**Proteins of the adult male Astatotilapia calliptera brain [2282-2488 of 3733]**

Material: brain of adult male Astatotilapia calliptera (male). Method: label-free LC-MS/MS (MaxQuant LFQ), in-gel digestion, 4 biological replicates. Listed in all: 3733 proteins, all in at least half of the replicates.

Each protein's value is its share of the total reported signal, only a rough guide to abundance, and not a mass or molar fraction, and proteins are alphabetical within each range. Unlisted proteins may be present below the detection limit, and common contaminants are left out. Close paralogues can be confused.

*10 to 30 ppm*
id	accession	protein
acox1	ENSACLP00000004885.1	acyl-CoA oxidase 1
acsl1a	ENSACLP00000030293.1	acyl-CoA synthetase long chain
adam10a	ENSACLP00000004063.1	ADAM metallopeptidase domain
ADAM11	ENSACLP00000003138.1	disintegrin and metalloproteinas
adss1	ENSACLP00000004638.1	adenylosuccinate synthase 1
aglb	ENSACLP00000033410.1	amylo-alpha-1, 6-glucosidase,
AGO3	ENSACLP00000001363.1	protein argonaute-3
ahsa1b	ENSACLP00000017399.1	activator of 90 kDa heat shock
ALDH18A1	ENSACLP00000032797.1	delta-1-pyrroline-5-carboxyl
aldob	ENSACLP00000013678.1	fructose-bisphosphate aldolase
arfip2b	ENSACLP00000003611.1	arfaptin-2-like
ARHGAP4	ENSACLP00000013345.1	SLIT-ROBO Rho GTPase-activat
asphd2	ENSACLP00000000629.1	aspartate beta-hydroxylase dom
atp5if1b	ENSACLP00000024546.1	ATP synthase inhibitory fa
atp5pf	ENSACLP00000041328.1	ATP synthase peripheral stalk
bcas3	ENSACLP00000031397.1	BCAS3 microtubule associated
bcs1l	ENSACLP00000004356.1	mitochondrial chaperone BCS1
blvra	ENSACLP00000036053.1	biliverdin reductase A
c7a	ENSACLP00000021901.1	complement component C7-like
cacnb1	ENSACLP00000001444.1	calcium channel, voltage-depend
castor2	ENSACLP00000034988.1	cytosolic arginine sensor f
cbx5	ENSACLP00000010134.1	chromobox 5
cd99l2	ENSACLP00000023434.1	CD99 molecule-like 2
CHAT	ENSACLP00000006424.1	choline O-acetyltransferase-lik
chkb	ENSACLP00000038769.1	choline kinase beta
clptm1	ENSACLP00000023198.1	CLPTM1 regulator of GABA typ
coro1a	ENSACLP00000035469.1	coronin-1A-like
cpne5a	ENSACLP00000002958.1	copine-5-like
cpne5b	ENSACLP00000010873.1	copine-8-like
cpvl	ENSACLP00000004991.1	carboxypeptidase vitellogenic l
CSK	ENSACLP00000027573.1	C-terminal Src kinase
csnk2a4	ENSACLP00000039359.1	casein kinase II subunit alph
ctnnd2b	ENSACLP00000032305.1	catenin delta-2-like
dhodh	ENSACLP00000037514.1	dihydroorotate dehydrogenase (
dnajb6b	ENSACLP00000000206.1	DnaJ heat shock protein famil
dnajc5ga	ENSACLP00000003924.1	DnaJ heat shock protein fam
dph5	ENSACLP00000031234.1	diphthamide biosynthesis 5
drg1	ENSACLP00000027364.1	developmentally regulated GTP b
drg2	ENSACLP00000018217.1	developmentally regulated GTP b
ece2b	ENSACLP00000015852.1	endothelin converting enzyme 2
eif2b1	ENSACLP00000036500.1	eukaryotic translation initia
eif3g	ENSACLP00000028268.1	eukaryotic translation initiat
EIF4E3	ENSACLP00000033945.1	eukaryotic translation initia
eif4g3a	ENSACLP00000002980.1	eukaryotic translation initiat
eif5b	ENSACLP00000008177.1	eukaryotic translation initiat
elavl1a	ENSACLP00000013632.1	ELAV-like protein 1
ENSACLP00000004022.1	ENSACLP00000004022.1	ras-related protein Rab-5C
ENSACLP00000004904.1	ENSACLP00000004904.1	probable ATP-dependent RNA helicase ddx6
ENSACLP00000008605.1	ENSACLP00000008605.1	nucleoredoxin
ENSACLP00000009560.1	ENSACLP00000009560.1	uncharacterized LOC113032450
ENSACLP00000010684.1	ENSACLP00000010684.1	ras-related protein ralB-A-like
ENSACLP00000010942.1	ENSACLP00000010942.1	G protein subunit alpha L
ENSACLP00000012097.1	ENSACLP00000012097.1	ubiquitin-like protein 4A
ENSACLP00000013585.1	ENSACLP00000013585.1	CDGSH iron-sulfur domain-containing protein 3, mito
ENSACLP00000014095.1	ENSACLP00000014095.1	XK-related protein 5-like
ENSACLP00000014395.1	ENSACLP00000014395.1	OCIA domain containing 1
ENSACLP00000015865.1	ENSACLP00000015865.1	myelin protein zero like 2
ENSACLP00000016072.1	ENSACLP00000016072.1	
ENSACLP00000016411.1	ENSACLP00000016411.1	cytochrome P450 2J2-like
ENSACLP00000017398.1	ENSACLP00000017398.1	
ENSACLP00000018264.1	ENSACLP00000018264.1	prostaglandin reductase 1-like
ENSACLP00000023437.1	ENSACLP00000023437.1	tapasin-related protein-like
ENSACLP00000026178.1	ENSACLP00000026178.1	TLE family member 1, transcriptional corepressor
ENSACLP00000029869.1	ENSACLP00000029869.1	uncharacterized protein At2g34460, chloroplasti
ENSACLP00000030038.1	ENSACLP00000030038.1	
ENSACLP00000032300.1	ENSACLP00000032300.1	histamine N-methyltransferase-like
ENSACLP00000037414.1	ENSACLP00000037414.1	complement factor H-like
ENSACLP00000037671.1	ENSACLP00000037671.1	high mobility group nucleosomal binding domain 3
ENSACLP00000038320.1	ENSACLP00000038320.1	
ENSACLP00000039215.1	ENSACLP00000039215.1	
ENSACLP00000039250.1	ENSACLP00000039250.1	ubiquitin-conjugating enzyme E2 variant 1
ENSACLP00000040973.1	ENSACLP00000040973.1	olfactomedin 1b
EPB41L3	ENSACLP00000010791.1	erythrocyte membrane protein ba
epn1	ENSACLP00000033201.1	epsin-1-like
erc1a	ENSACLP00000039443.1	ELKS/RAB6-interacting/CAST fam
fam131ba	ENSACLP00000023706.1	family with sequence similari
flnca	ENSACLP00000006686.1	filamin C, gamma a (actin bindi
fus	ENSACLP00000027381.1	FUS RNA binding protein
gabrg2	ENSACLP00000017824.1	gamma-aminobutyric acid type
gba	ENSACLP00000029317.1	glucosylceramidase beta
gcn1	ENSACLP00000001083.1	GCN1 activator of EIF2AK4
GDE1	ENSACLP00000041182.1	glycerophosphodiester phosphodi
GGT7	ENSACLP00000039152.1	glutathione hydrolase 7-like
glrx5	ENSACLP00000011357.1	glutaredoxin-related protein 5
gltpb	ENSACLP00000022506.1	glycolipid transfer protein-li
gmds	ENSACLP00000035983.1	GDP-mannose 4,6-dehydratase
gnas	ENSACLP00000031519.1	GNAS complex locus
gnpda1	ENSACLP00000009992.1	glucosamine-6-phosphate isome
gria2a	ENSACLP00000019523.1	glutamate receptor 2-like
gripap1	ENSACLP00000018523.1	GRIP1 associated protein 1
gstz1	ENSACLP00000034852.1	glutathione S-transferase zeta
gyg1b	ENSACLP00000040642.1	glycogenin-1-like
herc4	ENSACLP00000031029.1	HECT and RLD domain containing
igsf21a	ENSACLP00000004100.1	immunoglobin superfamily, mem
ipo7	ENSACLP00000040475.1	importin 7
itsn1	ENSACLP00000000836.1	intersectin 1 (SH3 domain prot
kcnc3a	ENSACLP00000014959.1	potassium voltage-gated chann
LACTB2	ENSACLP00000000866.1	lactamase beta 2
lap3	ENSACLP00000039353.1	leucine aminopeptidase 3
lman2	ENSACLP00000026369.1	lectin, mannose binding 2
lrp1ab	ENSACLP00000009784.1	low density lipoprotein rece
lrsam1	ENSACLP00000007760.1	leucine rich repeat and steri
lsm8	ENSACLP00000016487.1	LSM8 homolog, U6 small nuclear
lum	ENSACLP00000033184.1	lumican
magi2b	ENSACLP00000039967.1	membrane-associated guanylate
map7d1a	ENSACLP00000000102.1	MAP7 domain containing 1a
march5	ENSACLP00000027508.1	membrane associated ring-CH-typ
marcksl1a	ENSACLP00000030088.1	MARCKS-related protein-like
MFAP4	ENSACLP00000026653.1	microfibril-associated glycoprot
mgst3b	ENSACLP00000029479.1	microsomal glutathione S-transf
mtor	ENSACLP00000018362.1	mechanistic target of rapamyci
naxd	ENSACLP00000005719.1	NAD(P)HX dehydratase
nceh1a	ENSACLP00000009034.1	neutral cholesterol ester hy
nova1	ENSACLP00000004467.1	RNA-binding protein Nova-1-like
nrip2	ENSACLP00000024242.1	nuclear receptor interacting p
NRP1	ENSACLP00000002775.1	neuropilin-1a-like
nudt3b	ENSACLP00000001015.1	nudix hydrolase 3
nup155	ENSACLP00000020966.1	nucleoporin 155
osbp	ENSACLP00000039877.1	oxysterol-binding protein 1-lik
pcmtl	ENSACLP00000028761.1	protein-L-isoaspartate(D-aspar
pgbd5	ENSACLP00000026139.1	piggyBac transposable element
phkb	ENSACLP00000031911.1	phosphorylase kinase regulatory
pick1	ENSACLP00000022833.1	protein interacting with PRKCA
pip5kl1	ENSACLP00000008969.1	phosphatidylinositol-4-phosph
pitpnm3	ENSACLP00000009481.1	PITPNM family member 3
plppr3b	ENSACLP00000029173.1	phospholipid phosphatase rela
pls3	ENSACLP00000016100.1	plastin-3-like
plxnb2b	ENSACLP00000039914.1	plexin-B2-like
plxnb3	ENSACLP00000020875.1	plexin B3
PPP1CC	ENSACLP00000001736.1	protein phosphatase 1 catalytic
ppp1r11	ENSACLP00000027453.1	protein phosphatase 1 regul
PPP1R1A	ENSACLP00000025755.1	protein phosphatase 1 regulator
ppp2r5eb	ENSACLP00000012827.1	protein phosphatase 2, regula
psmd9	ENSACLP00000034385.1	proteasome 26S subunit, non-A
QKI	ENSACLP00000039839.1	protein quaking-B-like
rab24	ENSACLP00000023428.1	RAB24, member RAS oncogene fa
rab35b	ENSACLP00000001129.1	RAB35, member RAS oncogene fami
RAB39B	ENSACLP00000040959.1	ras-related protein Rab-39B
rab8a	ENSACLP00000015464.1	ras-related protein Rab-8A-li
RAB9A	ENSACLP00000009735.1	RAB9A, member RAS oncogene fa
ralgapa1	ENSACLP00000036642.1	Ral GTPase activating prote
ralgapb	ENSACLP00000019843.1	Ral GTPase activating protei
rap2c	ENSACLP00000026841.1	ras-related protein Rap-2c
raph1b	ENSACLP00000041440.1	ras-associated and pleckstrin
rasgrp2	ENSACLP00000016506.1	RAS guanyl releasing protein 2
rbbp4	ENSACLP00000006069.1	histone-binding protein RBBP4
rbks	ENSACLP00000038302.1	ribokinase
rbm4.1	ENSACLP00000011293.1	RNA-binding protein 4.1-like
rnls	ENSACLP00000023947.1	renalase, FAD dependent amine oxidas
RPL27A	ENSACLP00000032852.1	ribosomal protein L27a
rps6	ENSACLP00000028060.1	ribosomal protein S6
s1pr1	ENSACLP00000031281.1	sphingosine-1-phosphate receptor
samm50	ENSACLP00000034203.1	sorting and assembly machinery
sarm1	ENSACLP00000031348.1	sterile alpha and TIR motif co
scp2a	ENSACLP00000018948.1	sterol carrier protein 2
SCYL1	ENSACLP00000024537.1	SCY1 like pseudokinase 1
sec24a	ENSACLP00000021639.1	SEC24 homolog A, COPII coat c
sec61b	ENSACLP00000010870.1	SEC61 translocon beta subunit
sephs2	ENSACLP00000009149.1	selenophosphate synthetase 2
si:ch211-165e15.1	ENSACLP00000004312.1	
si:ch211-180a12.2	ENSACLP00000013573.1	
si:ch211-183d21.1	ENSACLP00000016907.1	uncharacterized LOC
si:dkeyp-9d4.3	ENSACLP00000000806.1	caskin-2-like
SLC12A6	ENSACLP00000034769.1	solute carrier family 12 memb
slc20a2	ENSACLP00000012855.1	solute carrier family 20 membe
slc4a11	ENSACLP00000018352.1	solute carrier family 4 member
slc4a8	ENSACLP00000002160.1	electroneutral sodium bicarbo
smc3	ENSACLP00000037831.1	structural maintenance of chromo
smpd2b	ENSACLP00000033777.1	sphingomyelin phosphodiesterase
snx1b	ENSACLP00000018910.1	sorting nexin 1b
ssr1	ENSACLP00000035299.1	signal sequence receptor subunit
ssr4	ENSACLP00000005832.1	signal sequence receptor, delta
stat3	ENSACLP00000004636.1	signal transducer and activator
stoml3b	ENSACLP00000034160.1	erythrocyte band 7 integral
sult4a1	ENSACLP00000021360.1	sulfotransferase family 4A, m
SV2C	ENSACLP00000038329.1	synaptic vesicle glycoprotein 2C
syne1b	ENSACLP00000006569.1	spectrin repeat containing,
syngap1a	ENSACLP00000020573.1	synaptic Ras GTPase activa
syngr3b	ENSACLP00000000338.1	synaptogyrin-3-like
syt6a	ENSACLP00000027029.1	synaptotagmin-6-like
syt7b	ENSACLP00000039524.1	synaptotagmin-7-like
tardbp	ENSACLP00000020538.1	TAR DNA-binding protein 43-li
tekt4	ENSACLP00000031775.1	tektin 4
tfam	ENSACLP00000000252.1	transcription factor A, mitocho
timm50	ENSACLP00000018260.1	translocase of inner mitochond
tmco1	ENSACLP00000039980.1	transmembrane and coiled-coil
tmem14ca	ENSACLP00000029956.1	transmembrane protein 14C-li
tmem256	ENSACLP00000027164.1	transmembrane protein 256
tnnc2	ENSACLP00000010905.1	troponin C, skeletal muscle-l
tph2	ENSACLP00000031544.1	tryptophan hydroxylase 2
tpp1	ENSACLP00000029557.1	tripeptidyl peptidase 1
trmt112	ENSACLP00000026071.1	tRNA methyltransferase subuni
ttc9b	ENSACLP00000023613.1	tetratricopeptide repeat doma
tubg1	ENSACLP00000005615.1	tubulin gamma 1
uba3	ENSACLP00000025732.1	ubiquitin like modifier activat
ufm1	ENSACLP00000003961.1	ubiquitin fold modifier 1
unm_hu7910	ENSACLP00000028283.1	aspartate beta-hydroxylas
USP24	ENSACLP00000020174.1	ubiquitin specific peptidase 24
vcpip1	ENSACLP00000034382.1	valosin containing protein (p97
vps4a	ENSACLP00000008902.1	vacuolar protein sorting 4 homolo
vps52	ENSACLP00000016256.1	VPS52 subunit of GARP complex
wbp2nl	ENSACLP00000024709.1	WBP2 N-terminal like
ZADH2	ENSACLP00000032790.1	zinc binding alcohol dehydrog
zc3h15	ENSACLP00000040404.1	zinc finger CCCH-type contai
zfyve19	ENSACLP00000004983.1	zinc finger FYVE-type conta
zgc:101679	ENSACLP00000014223.1	factor VIII intron 22 prot
zgc:171772	ENSACLP00000026553.1	ribosomal protein L37a